Title: A0A0D3B727, Ubiquitin, Brassica oleracea

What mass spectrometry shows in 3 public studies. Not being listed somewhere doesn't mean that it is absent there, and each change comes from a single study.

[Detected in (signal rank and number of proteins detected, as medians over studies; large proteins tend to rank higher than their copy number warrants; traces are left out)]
* leaf: no. 190 of 5200 (1 study)
* fermented cabbage (microbial community with Brassica oleracea): no. 450 of 1000 (1 study)

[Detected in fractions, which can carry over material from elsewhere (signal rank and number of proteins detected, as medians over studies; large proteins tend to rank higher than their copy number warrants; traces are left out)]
* apoplast, extracellular vesicles: no. 71 of 890 (1 study)